RCC1L (RCC1 like) in Sus scrofa

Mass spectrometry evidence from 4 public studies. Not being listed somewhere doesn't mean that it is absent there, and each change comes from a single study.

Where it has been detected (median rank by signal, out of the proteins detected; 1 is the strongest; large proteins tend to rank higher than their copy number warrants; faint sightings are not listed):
longissimus dorsi muscle — no. 1100 of 5100 (1 study)
pancreas — no. 2400 of 6000 (1 study)
anterior pituitary cells — no. 3700 of 6400 (1 study)
pancreatic ductal organoids — no. 4800 of 8300 (1 study)

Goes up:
longissimus dorsi muscle of large-body Lijiang pigs | 6 months vs 0 months old, large-body Lijiang pigs | 5.1-fold (n=3)
longissimus dorsi muscle of small-body Lijiang pigs | 6 months vs 0 months old, small-body Lijiang pigs | 10-fold (n=3)